**Glycine max LOC100802137 (Ribosomal protein L2)**

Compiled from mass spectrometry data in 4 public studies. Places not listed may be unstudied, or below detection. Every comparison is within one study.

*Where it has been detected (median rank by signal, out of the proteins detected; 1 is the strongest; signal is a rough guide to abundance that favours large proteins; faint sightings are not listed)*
leaf	no. 300 of 1900 (3 studies, 160 to 420)
alternative protein food	no. 600 of 4300 (1 study)

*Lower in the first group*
first trifoliate leaves of soybean (Williams 82) seedlings grown hydroponically | low phosphate vs high phosphate | 2.3× (n=3)